**ZNF644 – Zinc finger protein 644 in Gallus gallus**

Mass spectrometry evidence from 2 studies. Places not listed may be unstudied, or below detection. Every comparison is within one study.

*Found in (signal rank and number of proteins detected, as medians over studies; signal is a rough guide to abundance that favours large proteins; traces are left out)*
DT40 cells: #4300 of 6100 (1 study)

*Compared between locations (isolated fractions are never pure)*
migrasomes (collagen) vs cell body — Gallus gallus embryo cells — 2.5× lower (n=3)
migrasomes (trypsin) vs cell body — Gallus gallus embryo cells — 2.2× lower (n=2)